Title: Gallus gallus ZCCHC8 – Zinc finger CCHC domain-containing protein 8 [Q5F3D1]

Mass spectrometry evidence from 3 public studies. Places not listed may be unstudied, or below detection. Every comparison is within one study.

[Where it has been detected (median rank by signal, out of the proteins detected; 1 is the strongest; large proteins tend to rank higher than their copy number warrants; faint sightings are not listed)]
• bursa of Fabricius (Gallus gallus with Reticuloendotheliosis virus)	rank 2500 of 5600 (1 study)
• DT40 cells	rank 3300 of 6100 (1 study)
• midbrain	rank 3300 of 5800 (1 study)